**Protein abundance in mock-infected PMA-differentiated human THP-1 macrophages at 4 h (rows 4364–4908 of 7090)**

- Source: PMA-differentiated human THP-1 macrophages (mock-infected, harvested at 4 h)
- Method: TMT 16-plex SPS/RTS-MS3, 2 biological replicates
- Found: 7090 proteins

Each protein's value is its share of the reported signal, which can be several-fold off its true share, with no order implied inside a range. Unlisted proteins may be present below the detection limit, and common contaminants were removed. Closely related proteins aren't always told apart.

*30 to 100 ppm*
gene,protein
AAMDC,Mth938 domain-containing protein
AAR2,Protein AAR2 homolog
ABHD16A,Phosphatidylserine lipase ABHD16A
ABHD2,Monoacylglycerol lipase ABHD2
ABL2,Tyrosine-protein kinase ABL2
ABTB1,Ankyrin repeat and BTB/POZ domain-containing protein 1
ACBD6,Acyl-CoA-binding domain-containing protein 6
ACOT13,Acyl-coenzyme A thioesterase 13
ACSF2,"Medium-chain acyl-CoA ligase ACSF2, mitochondrial"
ACSS2,"Acetyl-coenzyme A synthetase, cytoplasmic"
ACYP2,Acylphosphatase-2
ADA,Adenosine deaminase
ADAMTS1,A disintegrin and metalloproteinase with thrombospondin motifs 1
ADD2,Beta-adducin
ADI1,Acireductone dioxygenase
AFAP1,Actin filament-associated protein 1
AGAP2,"Arf-GAP with GTPase, ANK repeat and PH domain-containing protein 2"
AGAP3,"Arf-GAP with GTPase, ANK repeat and PH domain-containing protein 3"
AGFG1,Arf-GAP domain and FG repeat-containing protein 1
AIDA,"Axin interactor, dorsalization-associated protein"
AKAP10,"A-kinase anchor protein 10, mitochondrial"
ALDH3A2,Aldehyde dehydrogenase family 3 member A2
ANK2,Ankyrin-2
ANKRD12,Ankyrin repeat domain-containing protein 12
ANKRD54,Ankyrin repeat domain-containing protein 54
ANTXR2,Anthrax toxin receptor 2
AP1S2,AP-1 complex subunit sigma-2
APOL2,Apolipoprotein L2
APP,Amyloid-beta precursor protein
ARAF,Serine/threonine-protein kinase A-Raf
ARF5,ADP-ribosylation factor 5
ARHGAP32,Rho GTPase-activating protein 32
ARSD,Arylsulfatase D
ATAD2,ATPase family AAA domain-containing protein 2
ATAD2B,ATPase family AAA domain-containing protein 2B
ATF7,Cyclic AMP-dependent transcription factor ATF-7
ATG101,Autophagy-related protein 101
ATG2A,Autophagy-related protein 2 homolog A
ATP1B1,Sodium/potassium-transporting ATPase subunit beta-1
ATP5ME,"ATP synthase F(0) complex subunit e, mitochondrial"
ATP5MJ,"ATP synthase F(0) complex subunit j, mitochondrial"
ATP6V0A2,V-type proton ATPase 116 kDa subunit a 2
ATP6V1F,V-type proton ATPase subunit F
B2M,Beta-2-microglobulin
B3GALT6,"Beta-1,3-galactosyltransferase 6"
B3GNT2,"N-acetyllactosaminide beta-1,3-N-acetylglucosaminyltransferase 2"
B4GALT1,"Beta-1,4-galactosyltransferase 1"
BANP,Protein BANP
BCAR1,Breast cancer anti-estrogen resistance protein 1
BCL2L1,Bcl-2-like protein 1
BCL6,B-cell lymphoma 6 protein
BCL7A,B-cell CLL/lymphoma 7 protein family member A
BECN1,Beclin-1
BIRC2,Baculoviral IAP repeat-containing protein 2
BLOC1S1,Biogenesis of lysosome-related organelles complex 1 subunit 1
BLTP3A,Bridge-like lipid transfer protein family member 3A
BLZF1,Golgin-45
BMP1,Bone morphogenetic protein 1
BOD1,Biorientation of chromosomes in cell division protein 1
BRD1,Bromodomain-containing protein 1
BRD7,Bromodomain-containing protein 7
BRD8,Bromodomain-containing protein 8
BRK1,Protein BRICK1
C19orf25,UPF0449 protein C19orf25
C1GALT1,Glycoprotein-N-acetylgalactosamine 3-beta-galactosyltransferase 1
C1GALT1C1,C1GALT1-specific chaperone 1
C2CD2L,Phospholipid transfer protein C2CD2L
C2orf76,UPF0538 protein C2orf76
CA13,Carbonic anhydrase 13
CAAP1,Caspase activity and apoptosis inhibitor 1
CAND2,Cullin-associated NEDD8-dissociated protein 2
CAPN15,Calpain-15
CASP4,Caspase-4
CBR4,3-oxoacyl-[acyl-carrier-protein] reductase
CCDC88C,Protein Daple
CCNDBP1,Cyclin-D1-binding protein 1
CCNL2,Cyclin-L2
CD33,Myeloid cell surface antigen CD33
CD38,ADP-ribosyl cyclase/cyclic ADP-ribose hydrolase 1
CD4,T-cell surface glycoprotein CD4
CD59,CD59 glycoprotein
CDC42BPA,Serine/threonine-protein kinase MRCK alpha
CDK2,Cyclin-dependent kinase 2
CDK8,Cyclin-dependent kinase 8
CDKN2C,Cyclin-dependent kinase 4 inhibitor C
CENPV,Centromere protein V
CEP63,Centrosomal protein of 63 kDa
CEP85,Centrosomal protein of 85 kDa
CFL2,Cofilin-2
CHEK2,Serine/threonine-protein kinase Chk2
CHKB,Choline/ethanolamine kinase
CHTF18,Chromosome transmission fidelity protein 18 homolog
CHURC1,Protein Churchill
CIC,Protein capicua homolog
CLEC3B,Tetranectin
CLPP,"ATP-dependent Clp protease proteolytic subunit, mitochondrial"
CNNM4,Metal transporter CNNM4
CNOT11,CCR4-NOT transcription complex subunit 11
CNOT6,CCR4-NOT transcription complex subunit 6
COASY,Bifunctional coenzyme A synthase
COG6,Conserved oligomeric Golgi complex subunit 6
COL18A1,Collagen alpha-1(XVIII) chain
COL6A3,Collagen alpha-3(VI) chain
COPS8,COP9 signalosome complex subunit 8
COQ10B,"Coenzyme Q-binding protein COQ10 homolog B, mitochondrial"
COQ3,"Ubiquinone biosynthesis O-methyltransferase, mitochondrial"
COQ5,"2-methoxy-6-polyprenyl-1,4-benzoquinol methylase, mitochondrial"
COQ7,"NADPH-dependent 3-demethoxyubiquinone 3-hydroxylase, mitochondrial"
COX17,Cytochrome c oxidase copper chaperone
COX6B1,Cytochrome c oxidase subunit 6B1
CPEB2,Cytoplasmic polyadenylation element-binding protein 2
CPQ,Carboxypeptidase Q
CRABP1,Cellular retinoic acid-binding protein 1
CRLF3,Cytokine receptor-like factor 3
CTSS,Cathepsin S
CTSZ,Cathepsin Z
CUL9,Cullin-9
CWC27,Spliceosome-associated protein CWC27 homolog
CXXC5,CXXC-type zinc finger protein 5
CYB5B,Cytochrome b5 type B
DCAF6,DDB1- and CUL4-associated factor 6
DDHD2,Triacylglycerol hydrolase DDHD2
DENND10,DENN domain-containing protein 10
DESI1,Desumoylating isopeptidase 1
DHCR7,7-dehydrocholesterol reductase
DHFR,Dihydrofolate reductase
DHX40,Probable ATP-dependent RNA helicase DHX40
DIS3L,DIS3-like exonuclease 1
DLG1,Disks large homolog 1
DNAAF10,Dynein axonemal assembly factor 10
DNAH11,Dynein axonemal heavy chain 11
DNAJB12,DnaJ homolog subfamily B member 12
DNPEP,Aspartyl aminopeptidase
DOCK6,Dedicator of cytokinesis protein 6
DOHH,Deoxyhypusine hydroxylase
DPF2,Zinc finger protein ubi-d4
DPP8,Dipeptidyl peptidase 8
DPY30,Protein dpy-30 homolog
DSN1,Kinetochore-associated protein DSN1 homolog
DVL3,Segment polarity protein dishevelled homolog DVL-3
EIF2B5,Translation initiation factor eIF2B subunit epsilon
EIF3K,Eukaryotic translation initiation factor 3 subunit K
ELP3,Elongator complex protein 3
ELP5,Elongator complex protein 5
ELP6,Elongator complex protein 6
EMSY,BRCA2-interacting transcriptional repressor EMSY
ENY2,Transcription and mRNA export factor ENY2
EPC1,Enhancer of polycomb homolog 1
ERAL1,"GTPase Era, mitochondrial"
ERCC5,DNA excision repair protein ERCC-5
ERGIC2,Endoplasmic reticulum-Golgi intermediate compartment protein 2
ETV6,Transcription factor ETV6
EVI5,Ecotropic viral integration site 5 protein homolog
EXOSC4,Exosome complex component RRP41
EXT2,Exostosin-2
FADS3,Fatty acid desaturase 3
FAM76B,Protein FAM76B
FASTKD5,"FAST kinase domain-containing protein 5, mitochondrial"
FBXL12,F-box/LRR-repeat protein 12
FBXL20,F-box/LRR-repeat protein 20
FBXO28,F-box only protein 28
FCHO1,F-BAR domain only protein 1
FCHSD1,F-BAR and double SH3 domains protein 1
FCHSD2,F-BAR and double SH3 domains protein 2
FDX1,"Adrenodoxin, mitochondrial"
FHIP1B,FHF complex subunit HOOK-interacting protein 1B
FN3K,Fructosamine-3-kinase
FPGS,"Folylpolyglutamate synthase, mitochondrial"
FTH1,Ferritin heavy chain
FTL,Ferritin light chain
FYN,Tyrosine-protein kinase Fyn
GALNT6,Polypeptide N-acetylgalactosaminyltransferase 6
GALT,Galactose-1-phosphate uridylyltransferase
GAS2L3,GAS2-like protein 3
GAS7,Growth arrest-specific protein 7
GATB,"Glutamyl-tRNA(Gln) amidotransferase subunit B, mitochondrial"
GCA,Grancalcin
GEMIN4,Gem-associated protein 4
GGA2,ADP-ribosylation factor-binding protein GGA2
GIPC1,PDZ domain-containing protein GIPC1
GLIS3,Zinc finger protein GLIS3
GNB2,Guanine nucleotide-binding protein G(I)/G(S)/G(T) subunit beta-2
GOLGA1,Golgin subfamily A member 1
GOLM1,Golgi membrane protein 1
GPAT4,Glycerol-3-phosphate acyltransferase 4
GPBP1L1,Vasculin-like protein 1
GPR89A,Golgi pH regulator A
GPRIN1,G protein-regulated inducer of neurite outgrowth 1
GRAMD1C,Protein Aster-C
GRAMD4,GRAM domain-containing protein 4
GSTZ1,Maleylacetoacetate isomerase
GTPBP2,GTP-binding protein 2
H1-10,Histone H1.10
H1-6,Histone H1t
H2AC6,Histone H2A type 1-C
H2BC26,Histone H2B type 3-B
HAUS7,HAUS augmin-like complex subunit 7
HAUS8,HAUS augmin-like complex subunit 8
HDAC4,Histone deacetylase 4
HEATR6,HEAT repeat-containing protein 6
HEXIM1,Protein HEXIM1
HIP1R,Huntingtin-interacting protein 1-related protein
HIRA,Protein HIRA
HMGA2,High mobility group protein HMGI-C
HMGCLL1,"3-hydroxy-3-methylglutaryl-CoA lyase, cytoplasmic"
HPF1,Histone PARylation factor 1
HSCB,Iron-sulfur cluster co-chaperone protein HscB
HSD17B8,(3R)-3-hydroxyacyl-CoA dehydrogenase
HYCC1,Hyccin
IDH3G,"Isocitrate dehydrogenase [NAD] subunit gamma, mitochondrial"
IFRD2,Interferon-related developmental regulator 2
IFT81,Intraflagellar transport protein 81 homolog
IL17RA,Interleukin-17 receptor A
IMPA2,Inositol monophosphatase 2
INTS10,Integrator complex subunit 10
INTS14,Integrator complex subunit 14
INTS2,Integrator complex subunit 2
IRF2,Interferon regulatory factor 2
IRF2BP1,Interferon regulatory factor 2-binding protein 1
ISY1,Pre-mRNA-splicing factor ISY1 homolog
JUND,Transcription factor JunD
KDM2B,Lysine-specific demethylase 2B
KIAA2013,Uncharacterized protein KIAA2013
KLC4,Kinesin light chain 4
KLHL4,Kelch-like protein 4
KMT2A,Histone-lysine N-methyltransferase 2A
LATS1,Serine/threonine-protein kinase LATS1
LCMT1,Leucine carboxyl methyltransferase 1
LEO1,RNA polymerase-associated protein LEO1
LIAT1,Protein LIAT1
LIMD2,LIM domain-containing protein 2
LIPA,Lysosomal acid lipase/cholesteryl ester hydrolase
LIPT1,"Lipoyl amidotransferase LIPT1, mitochondrial"
LRRC57,Leucine-rich repeat-containing protein 57
LSM12,Protein LSM12
LYRM4,LYR motif-containing protein 4
MAD2L1BP,MAD2L1-binding protein
MAGT1,Dolichyl-diphosphooligosaccharide--protein glycosyltransferase subunit MAGT1
MAP4K2,Mitogen-activated protein kinase kinase kinase kinase 2
MAPDA,N6-Methyl-AMP deaminase
MAPK12,Mitogen-activated protein kinase 12
MAPK8IP3,C-Jun-amino-terminal kinase-interacting protein 3
MAST2,Microtubule-associated serine/threonine-protein kinase 2
MBD1,Methyl-CpG-binding domain protein 1
MBD3,Methyl-CpG-binding domain protein 3
MBNL1,Muscleblind-like protein 1
MCEE,"Methylmalonyl-CoA epimerase, mitochondrial"
MCL1,Induced myeloid leukemia cell differentiation protein Mcl-1
MED29,Mediator of RNA polymerase II transcription subunit 29
MED6,Mediator of RNA polymerase II transcription subunit 6
MERTK,Tyrosine-protein kinase Mer
METTL25,Probable methyltransferase-like protein 25
MFF,Mitochondrial fission factor
MGAT4B,"Alpha-1,3-mannosyl-glycoprotein 4-beta-N-acetylglucosaminyltransferase B"
MICOS13,MICOS complex subunit MIC13
MIER1,Mesoderm induction early response protein 1
MIER2,Mesoderm induction early response protein 2
MINK1,Misshapen-like kinase 1
MOCS3,Adenylyltransferase and sulfurtransferase MOCS3
MORF4L2,Mortality factor 4-like protein 2
MRM3,"rRNA methyltransferase 3, mitochondrial"
MRPL27,Large ribosomal subunit protein bL27m
MRPS16,Small ribosomal subunit protein bS16m
MRPS18A,Large ribosomal subunit protein mL66
MRPS2,Small ribosomal subunit protein uS2m
MRPS24,Small ribosomal subunit protein uS3m
MRPS26,Small ribosomal subunit protein mS26
MRTFB,Myocardin-related transcription factor B
MT2A,Metallothionein-2
MTARC1,Mitochondrial amidoxime-reducing component 1
MTFMT,"Methionyl-tRNA formyltransferase, mitochondrial"
MTIF3,"Translation initiation factor IF-3, mitochondrial"
MTMR1,Phosphatidylinositol-3-phosphate phosphatase MTMR1
MTMR10,Myotubularin-related protein 10
MTRR,Methionine synthase reductase
MTX1,Metaxin-1
MUL1,Mitochondrial ubiquitin ligase activator of NFKB 1
MVB12A,Multivesicular body subunit 12A
MZT2A,Mitotic-spindle organizing protein 2A
N4BP2,NEDD4-binding protein 2
NAA16,"N-alpha-acetyltransferase 16, NatA auxiliary subunit"
NAIP,Baculoviral IAP repeat-containing protein 1
NANP,N-acylneuraminate-9-phosphatase
NCAM1,Neural cell adhesion molecule 1
NCBP2,Nuclear cap-binding protein subunit 2
NDUFA11,NADH dehydrogenase [ubiquinone] 1 alpha subcomplex subunit 11
NDUFA13,NADH dehydrogenase [ubiquinone] 1 alpha subcomplex subunit 13
NDUFA8,NADH dehydrogenase [ubiquinone] 1 alpha subcomplex subunit 8
NFATC2IP,NFATC2-interacting protein
NFIL3,Nuclear factor interleukin-3-regulated protein
NFU1,"NFU1 iron-sulfur cluster scaffold homolog, mitochondrial"
NHSL3,NHS-like protein 3
NMT2,Glycylpeptide N-tetradecanoyltransferase 2
NOA1,Nitric oxide-associated protein 1
NOL7,U3 small nucleolar RNA-associated protein NOL7
NOPCHAP1,NOP protein chaperone 1
NPTX1,Neuronal pentraxin-1
NR2C2,Nuclear receptor subfamily 2 group C member 2
NRAS,GTPase NRas
NSD2,Histone-lysine N-methyltransferase NSD2
NSUN4,5-cytosine rRNA methyltransferase NSUN4
NSUN6,tRNA (cytosine(72)-C(5))-methyltransferase NSUN6
NT5C,"5'(3')-deoxyribonucleotidase, cytosolic type"
NTAN1,Protein N-terminal asparagine amidohydrolase
NUB1,NEDD8 ultimate buster 1
NUDT14,Uridine diphosphate glucose pyrophosphatase NUDT14
NUDT7,Peroxisomal coenzyme A diphosphatase NUDT7
NUS1,Dehydrodolichyl diphosphate synthase complex subunit NUS1
ODF2,Outer dense fiber protein 2
OMA1,"Metalloendopeptidase OMA1, mitochondrial"
ORC1,Origin recognition complex subunit 1
OSBPL10,Oxysterol-binding protein-related protein 10
OVCA2,Esterase OVCA2
P4HA2,Prolyl 4-hydroxylase subunit alpha-2
PAIP2,Polyadenylate-binding protein-interacting protein 2
PAK4,Serine/threonine-protein kinase PAK 4
PALM2AKAP2,PALM2-AKAP2 fusion protein
PARP8,Protein mono-ADP-ribosyltransferase PARP8
PAXIP1,PAX-interacting protein 1
PBX3,Pre-B-cell leukemia transcription factor 3
PCDHGC3,Protocadherin gamma-C3
PCYT1B,Choline-phosphate cytidylyltransferase B
PDCD2,Programmed cell death protein 2
PDK1,"[Pyruvate dehydrogenase (acetyl-transferring)] kinase isozyme 1, mitochondrial"
PDK3,"[Pyruvate dehydrogenase (acetyl-transferring)] kinase isozyme 3, mitochondrial"
PDSS2,All trans-polyprenyl-diphosphate synthase PDSS2
PEDS1,Plasmanylethanolamine desaturase 1
PELP1,"Proline-, glutamic acid- and leucine-rich protein 1"
PER1,Period circadian protein homolog 1
PEX11B,Peroxisomal membrane protein 11B
PEX13,Peroxisomal membrane protein PEX13
PFKFB1,"6-phosphofructo-2-kinase/fructose-2,6-bisphosphatase 1"
PHF1,PHD finger protein 1
PHF14,PHD finger protein 14
PHF2,Lysine-specific demethylase PHF2
PHF20L1,PHD finger protein 20-like protein 1
PHRF1,PHD and RING finger domain-containing protein 1
PIAS4,E3 SUMO-protein ligase PIAS4
PITPNM1,Membrane-associated phosphatidylinositol transfer protein 1
PLCH1,"1-phosphatidylinositol 4,5-bisphosphate phosphodiesterase eta-1"
PLPP6,Polyisoprenoid diphosphate/phosphate phosphohydrolase PLPP6
PM20D2,Xaa-Arg dipeptidase
POGK,Pogo transposable element with KRAB domain
POLA2,DNA polymerase alpha subunit B
POLDIP2,Polymerase delta-interacting protein 2
POLE3,DNA polymerase epsilon subunit 3
POLR3F,DNA-directed RNA polymerase III subunit RPC6
POP4,Ribonuclease P protein subunit p29
POU2F1,"POU domain, class 2, transcription factor 1"
PPFIBP2,Liprin-beta-2
PPIG,Peptidyl-prolyl cis-trans isomerase G
PPIL2,RING-type E3 ubiquitin-protein ligase PPIL2
PPIL3,Peptidyl-prolyl cis-trans isomerase-like 3
PPIP5K1,Inositol hexakisphosphate and diphosphoinositol-pentakisphosphate kinase 1
PPP1R3G,Protein phosphatase 1 regulatory subunit 3G
PPP4C,Serine/threonine-protein phosphatase 4 catalytic subunit
PQBP1,Polyglutamine-binding protein 1
PRKACB,cAMP-dependent protein kinase catalytic subunit beta
PRKAG1,5'-AMP-activated protein kinase subunit gamma-1
PRKAR1B,cAMP-dependent protein kinase type I-beta regulatory subunit
PRKCB,Protein kinase C beta type
PRKCI,Protein kinase C iota type
PROS1,Vitamin K-dependent protein S
PRUNE1,Exopolyphosphatase PRUNE1
PTCD2,"Pentatricopeptide repeat-containing protein 2, mitochondrial"
PTPN2,Tyrosine-protein phosphatase non-receptor type 2
PUDP,Pseudouridine-5'-phosphatase
PWP1,Periodic tryptophan protein 1 homolog
PYCR1,"Pyrroline-5-carboxylate reductase 1, mitochondrial"
QTRT1,Queuine tRNA-ribosyltransferase catalytic subunit 1
R3HDM1,R3H domain-containing protein 1
RAB2A,Ras-related protein Rab-2A
RAB5IF,GEL complex subunit OPTI
RAB6A,Ras-related protein Rab-6A
RAB8A,Ras-related protein Rab-8A
RAP1GAP2,Rap1 GTPase-activating protein 2
RBL2,Retinoblastoma-like protein 2
RBM23,Probable RNA-binding protein 23
RBMS3,"RNA-binding motif, single-stranded-interacting protein 3"
RBPJ,Recombining binding protein suppressor of hairless
REEP3,Receptor expression-enhancing protein 3
RFC5,Replication factor C subunit 5
RFK,Riboflavin kinase
RGS19,Regulator of G-protein signaling 19
RHBDF1,Inactive rhomboid protein 1
RHOC,Rho-related GTP-binding protein RhoC
RHOJ,Rho-related GTP-binding protein RhoJ
RIOX1,Ribosomal oxygenase 1
RNF135,E3 ubiquitin-protein ligase RNF135
RNF181,E3 ubiquitin-protein ligase RNF181
RNPC3,RNA-binding region-containing protein 3
RPAP1,RNA polymerase II-associated protein 1
RPE,Ribulose-phosphate 3-epimerase
RPS6KB1,Ribosomal protein S6 kinase beta-1
RPS6KC1,Ribosomal protein S6 kinase delta-1
RPUSD3,Mitochondrial mRNA pseudouridine synthase RPUSD3
RRAGC,Ras-related GTP-binding protein C
RRP9,U3 small nucleolar RNA-interacting protein 2
RSRC1,Serine/Arginine-related protein 53
RUBCN,Run domain Beclin-1-interacting and cysteine-rich domain-containing protein
RUFY3,Protein RUFY3
RWDD4,RWD domain-containing protein 4
SAAL1,Protein SAAL1
SAP130,Histone deacetylase complex subunit SAP130
SAP30BP,SAP30-binding protein
SCO2,"Protein SCO2 homolog, mitochondrial"
SDCCAG8,Serologically defined colon cancer antigen 8
SDF2,Stromal cell-derived factor 2
SEC14L1,SEC14-like protein 1
SEC22A,Vesicle-trafficking protein SEC22a
SEC61B,Protein transport protein Sec61 subunit beta
SELENON,Selenoprotein N
SERPINE1,Plasminogen activator inhibitor 1
SERPINF1,Pigment epithelium-derived factor
SERPINI1,Neuroserpin
SESTD1,SEC14 domain and spectrin repeat-containing protein 1
SETD1A,Histone-lysine N-methyltransferase SETD1A
SF3B4,Splicing factor 3B subunit 4
SFXN4,Sideroflexin-4
SGMS1,Phosphatidylcholine:ceramide cholinephosphotransferase 1
SH3BP5,SH3 domain-binding protein 5
SHC1,SHC-transforming protein 1
SLC1A3,Excitatory amino acid transporter 1
SLC25A52,Mitochondrial nicotinamide adenine dinucleotide transporter SLC25A52
SLC2A1,"Solute carrier family 2, facilitated glucose transporter member 1"
SLC2A5,"Solute carrier family 2, facilitated glucose transporter member 5"
SLC39A14,Metal cation symporter ZIP14
SLC44A1,Choline transporter-like protein 1
SLC5A6,Sodium-dependent multivitamin transporter
SLPI,Antileukoproteinase
SMAD5,Mothers against decapentaplegic homolog 5
SMAP,Small acidic protein
SMAP1,Stromal membrane-associated protein 1
SMARCB1,SWI/SNF-related matrix-associated actin-dependent regulator of chromatin subfamily B member 1
SMC6,Structural maintenance of chromosomes protein 6
SMG9,Nonsense-mediated mRNA decay factor SMG9
SMOX,Spermine oxidase
SNIP1,Smad nuclear-interacting protein 1
SNRNP27,U4/U6.U5 small nuclear ribonucleoprotein 27 kDa protein
SNRPD1,Small nuclear ribonucleoprotein Sm D1
SNTB2,Beta-2-syntrophin
SNX29,Sorting nexin-29
SP140L,Nuclear body protein SP140-like protein
SPAG7,Sperm-associated antigen 7
SPATA2,Spermatogenesis-associated protein 2
SPINT1,Kunitz-type protease inhibitor 1
SPRED1,"Sprouty-related, EVH1 domain-containing protein 1"
SRA1,Steroid receptor RNA activator 1
SRGN,Serglycin
SSH3,Protein phosphatase Slingshot homolog 3
ST3GAL6,"Type 2 lactosamine alpha-2,3-sialyltransferase"
STARD8,StAR-related lipid transfer protein 8
STK17B,Serine/threonine-protein kinase 17B
STK25,Serine/threonine-protein kinase 25
STX7,Syntaxin-7
SUCLG1,"Succinate--CoA ligase [ADP/GDP-forming] subunit alpha, mitochondrial"
SUN1,SUN domain-containing protein 1
SUPT4H1,Transcription elongation factor SPT4
SURF1,Surfeit locus protein 1
SURF2,Surfeit locus protein 2
SYNE1,Nesprin-1
SZT2,KICSTOR complex protein SZT2
TAF10,Transcription initiation factor TFIID subunit 10
TAF2,Transcription initiation factor TFIID subunit 2
TAF9,Transcription initiation factor TFIID subunit 9
TAPT1,Transmembrane anterior posterior transformation protein 1 homolog
TBC1D2B,TBC1 domain family member 2B
TCEAL3,Transcription elongation factor A protein-like 3
TDP1,Tyrosyl-DNA phosphodiesterase 1
TFPI2,Tissue factor pathway inhibitor 2
TGS1,Trimethylguanosine synthase
THG1L,Probable tRNA(His) guanylyltransferase
TICAM2,TIR domain-containing adapter molecule 2
TIGAR,"Fructose-2,6-bisphosphatase TIGAR"
TLE4,Transducin-like enhancer protein 4
TM7SF3,Transmembrane 7 superfamily member 3
TMA7,Translation machinery-associated protein 7
TMEM106A,Transmembrane protein 106A
TMEM120A,Transmembrane protein 120A
TMEM131,Transmembrane protein 131
TMEM165,Putative divalent cation/proton antiporter TMEM165
TMEM192,Transmembrane protein 192
TMEM68,DGAT1/2-independent enzyme synthesizing storage lipids
TMOD1,Tropomodulin-1
TMT1A,Thiol S-methyltransferase TMT1A
TNFRSF10A,Tumor necrosis factor receptor superfamily member 10A
TOMM22,Mitochondrial import receptor subunit TOM22 homolog
TOMM5,Mitochondrial import receptor subunit TOM5 homolog
TPRN,Taperin
TRADD,Tumor necrosis factor receptor type 1-associated DEATH domain protein
TRAF3,TNF receptor-associated factor 3
TRAPPC13,Trafficking protein particle complex subunit 13
TRAPPC6A,Trafficking protein particle complex subunit 6A
TRERF1,Transcriptional-regulating factor 1
TRIM38,E3 ubiquitin-protein ligase TRIM38
TRIM65,E3 ubiquitin-protein ligase TRIM65
TRMT112,Multifunctional methyltransferase subunit TRM112-like protein
TRMT6,tRNA (adenine(58)-N(1))-methyltransferase non-catalytic subunit TRM6
TRUB1,Pseudouridylate synthase TRUB1
TSN,Translin
TSSC4,U5 small nuclear ribonucleoprotein TSSC4
TTC19,"Tetratricopeptide repeat protein 19, mitochondrial"
TTC39B,Tetratricopeptide repeat protein 39B
TTC7B,Tetratricopeptide repeat protein 7B
TTC9C,Tetratricopeptide repeat protein 9C
TTF1,Transcription termination factor 1
TUT1,Speckle targeted PIP5K1A-regulated poly(A) polymerase
UBE2H,Ubiquitin-conjugating enzyme E2 H
UBL4A,Ubiquitin-like protein 4A
UBQLN4,Ubiquilin-4
UGCG,Ceramide glucosyltransferase
ULK3,Serine/threonine-protein kinase ULK3
UNC119B,Protein unc-119 homolog B
UNC13D,Protein unc-13 homolog D
UNK,RING finger protein unkempt homolog
UQCC2,Ubiquinol-cytochrome c reductase complex assembly factor 2
UQCC6,Ubiquinol-cytochrome c reductase complex assembly factor 6
URB2,Unhealthy ribosome biogenesis protein 2 homolog
USP13,Ubiquitin carboxyl-terminal hydrolase 13
UTP3,Something about silencing protein 10
VPS37B,Vacuolar protein sorting-associated protein 37B
VRK3,Serine/threonine-protein kinase VRK3
VTI1B,Vesicle transport through interaction with t-SNAREs homolog 1B
WDFY2,WD repeat and FYVE domain-containing protein 2
WDR48,WD repeat-containing protein 48
WDR6,tRNA (34-2'-O)-methyltransferase regulator WDR6
WDR73,Integrator complex assembly factor WDR73
WDR89,WD repeat-containing protein 89
WIPI2,WD repeat domain phosphoinositide-interacting protein 2
XPC,DNA repair protein complementing XP-C cells
XYLB,Xylulose kinase
YEATS2,YEATS domain-containing protein 2
YPEL5,Protein yippee-like 5
ZC3HAV1L,Zinc finger CCCH-type antiviral protein 1-like
ZDHHC13,Palmitoyltransferase ZDHHC13
ZFP36,mRNA decay activator protein ZFP36
ZFPL1,Zinc finger protein-like 1
ZFX,Zinc finger X-chromosomal protein
ZNF385A,Zinc finger protein 385A
ZNF407,Zinc finger protein 407
ZNF512B,Zinc finger protein 512B
ZNF532,Zinc finger protein 532
ZNF646,Zinc finger protein 646
ZNHIT2,Zinc finger HIT domain-containing protein 2
ZNHIT6,Box C/D snoRNA protein 1